Major facilitator superfamily (MFS) profile domain-containing protein (PA3465), Pseudomonas aeruginosa [Q9HYE1]

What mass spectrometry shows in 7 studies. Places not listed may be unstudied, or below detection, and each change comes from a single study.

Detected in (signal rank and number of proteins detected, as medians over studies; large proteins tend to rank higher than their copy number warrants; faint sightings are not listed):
* cultured cells; no. 1500 of 3300 (6 studies, 1200 to 2100)
* cultured cells (Pseudomonas aeruginosa with Pseudomonas phage WCHPA-P1); no. 1800 of 3400 (1 study)

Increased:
* Pseudomonas aeruginosa cultured in LB medium to early stationary phase | oxaborole-resistant mutant 10 vs wild type | 1.7× (n=4)
* Pseudomonas aeruginosa cultured in LB medium to early stationary phase | oxaborole-resistant mutant 11 vs wild type | 1.6× (n=4)

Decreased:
* Pseudomonas aeruginosa clinical isolate LESB58 grown in cation-adjusted Mueller-Hinton broth | piperacillin (4 h) vs untreated 4 h control | 2.5× (n=4)